**4-hydroxy-tetrahydrodipicolinate synthase (dapA) in Bordetella pertussis**

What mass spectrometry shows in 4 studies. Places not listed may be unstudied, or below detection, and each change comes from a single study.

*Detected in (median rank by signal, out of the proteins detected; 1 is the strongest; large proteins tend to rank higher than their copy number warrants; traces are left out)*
* cultured cells	no. 110 of 1500 (4 studies, 88 to 170)

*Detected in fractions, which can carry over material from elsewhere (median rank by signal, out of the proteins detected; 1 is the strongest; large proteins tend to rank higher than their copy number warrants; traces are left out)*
* cultured cells, culture medium	no. 120 of 710 (1 study)

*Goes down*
* iron-depleted vs iron-replete medium, wild type, in Bordetella pertussis Tohama I cultured in Steiner-Scholte medium: 2.1x (n=4)
* iron-depleted vs iron-replete medium, hfq mutant, in Bordetella pertussis Tohama I cultured in Steiner-Scholte medium: 1.8x (n=4)